**TGGT1_313430 (Nucleoporin FG repeat region protein), Toxoplasma gondii [S7UT68]**

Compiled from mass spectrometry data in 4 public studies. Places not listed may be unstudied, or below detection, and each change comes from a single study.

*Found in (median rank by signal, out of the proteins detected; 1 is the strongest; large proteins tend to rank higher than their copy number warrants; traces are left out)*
• tachyzoites: #960 of 4800 (2 studies, 950 to 960)
• cultured cells: #1400 of 2600 (1 study)

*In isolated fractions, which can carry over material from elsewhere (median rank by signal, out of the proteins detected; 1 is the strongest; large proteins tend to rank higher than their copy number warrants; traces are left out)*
• tachyzoites, cytoskeleton: #180 of 980 (1 study)